**Uba6 – Ubiquitin-like modifier-activating enzyme 6 in Rattus norvegicus [D4A8H3]**

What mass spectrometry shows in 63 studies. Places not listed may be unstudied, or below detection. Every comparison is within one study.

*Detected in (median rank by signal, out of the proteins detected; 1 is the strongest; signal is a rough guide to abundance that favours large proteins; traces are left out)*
* neurointermediate lobe of pituitary — no. 290 of 7400 (2 studies, 230 to 360)
* Sertoli cells — no. 270 of 4400 (1 study)
* ovary — no. 350 of 2400 (1 study)
* heart primordium — no. 680 of 7200 (1 study)
* primitive heart tube — no. 790 of 7100 (1 study)
* spermatocytes — no. 640 of 4300 (1 study)
* spermatids — no. 710 of 4200 (1 study)
* frontal cortex — no. 960 of 5800 (2 studies, 830 to 1100)
* spinal cord — no. 1100 of 6700 (2 studies, 760 to 1400)
* thymus — no. 910 of 3800 (1 study)
* prostate — no. 1100 of 3900 (1 study)
* medial prefrontal cortex — no. 1200 of 4500 (1 study)
* trigeminal ganglion — no. 1300 of 4800 (1 study)
* cortical neurons — no. 1300 of 4700 (1 study)
* medial amygdala — no. 1300 of 4500 (1 study)
* right atrium — no. 1500 of 5700 (1 study)
* left atrium — no. 1500 of 5600 (1 study)
* heart left ventricle — no. 1200 of 3300 (2 studies, 1200 to 1300)
* left ventricle — no. 1600 of 5400 (1 study)
* NR8383 cells — no. 1700 of 6000 (1 study)
* cardiomyocytes — no. 1400 of 4000 (3 studies, 860 to 2700)
* R28 cells — no. 1400 of 4200 (1 study)
* INS-1E cells — no. 1800 of 6300 (2 studies, 1600 to 2000)
* hippocampus — no. 1600 of 4600 (8 studies, middle half 1300 to 2000)
* oligodendrocyte precursor cells — no. 1400 of 3400 (1 study)
* astrocytes — no. 1500 of 3700 (1 study)
* cultured neuronal cells — no. 1900 of 6300 (1 study)
* RCS cells — no. 1400 of 3400 (1 study)
* right ventricle — no. 1800 of 5300 (1 study)
* submandibular gland — no. 1700 of 4700 (1 study)
* INS-1 cells — no. 1800 of 5000 (1 study)
* cardiac fibroblasts — no. 1300 of 2800 (1 study)
* liver — no. 1600 of 3700 (7 studies, 640 to 2100)
* testis — no. 2000 of 5600 (1 study)
* bone marrow mesenchymal stromal cells — no. 2300 of 7300 (1 study)
* nucleus accumbens — no. 2100 of 5900 (2 studies, 1400 to 2900)
* brain — no. 1700 of 3600 (4 studies, 1300 to 3200)
* neocortex — no. 1700 of 3300 (1 study)
* PC12 cells — no. 1800 of 3700 (2 studies, 1400 to 2200)
* kidney — no. 2500 of 7300 (3 studies, 1500 to 2700)
* lung — no. 2600 of 7600 (2 studies, 2300 to 2900)
* kidney tubules — no. 2400 of 5900 (1 study)
* cerebellar white matter — no. 2200 of 4900 (1 study)
* cardiomyocyte-neuron co-culture — no. 1700 of 2500 (1 study)
* heart — no. 2700 of 5500 (4 studies, 1400 to 3200)
* cerebellum molecular layer — no. 2800 of 5100 (1 study)
* cerebral cortex — no. 2500 of 3900 (1 study)
* glomerulus — no. 3700 of 6200 (1 study)

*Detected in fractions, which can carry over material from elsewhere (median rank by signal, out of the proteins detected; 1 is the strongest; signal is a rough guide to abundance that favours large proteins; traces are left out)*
* INS-1E cells, cytoplasm — no. 940 of 6800 (1 study)
* frontal cortex, synaptosomes — no. 1200 of 6700 (1 study)

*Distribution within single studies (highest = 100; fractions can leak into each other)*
* testis 100, lung 77, kidney 69, skeletal muscle 47
* fractions of INS-1E cells: cytoplasm 100, whole 33, nucleus 2, membranes 1

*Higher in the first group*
* membrane-enriched fraction of rat L6 myoblast cell line differentiated into myotubes | 3 days of differentiation vs undifferentiated myoblasts | 1.3× (n=3)
* membrane-enriched fraction of rat L6 myoblast cell line differentiated into myotubes | 7-day myotubes vs undifferentiated myoblasts | 1.6× (n=3)

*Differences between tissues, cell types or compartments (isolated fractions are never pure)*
* Rattus norvegicus INS-1E cells | cytoplasm vs total lysate | 2.4× higher (n=3)
* Rattus norvegicus INS-1E cells | membrane fraction vs total lysate | 32× lower (n=3)
* Rattus norvegicus INS-1E cells | nucleus vs total lysate | 19× lower (n=3)
* Rattus norvegicus | tubules vs glomeruli, after ex vivo perifusion | 2.7× higher (n=3)